**Cer 18:1;O/22:1**

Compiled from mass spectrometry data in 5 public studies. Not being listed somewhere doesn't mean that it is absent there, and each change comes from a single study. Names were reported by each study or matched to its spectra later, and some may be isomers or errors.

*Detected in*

- liver (Mus musculus): 2 studies
- brain organoids (Homo sapiens): 1 study
- U2OS cells (Homo sapiens): 1 study

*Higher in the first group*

- PTEN and TP53 knockout vs wild type, both 4 months old — human iPSC-derived brain organoids — 1.7x (n=5)
- PTEN, TP53, CDKN2A and CDKN2B knockout vs wild type, both 4 months old — human iPSC-derived brain organoids — 1.9x (n=5)
- high fat diet vs low fat diet, both with vehicle — paw skin of adult male C57BL/6J mice — 1.7x (n=12)

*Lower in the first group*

- high fat diet vs low fat diet, both with vehicle — liver of adult male C57BL/6J mice — 1.9x (n=10)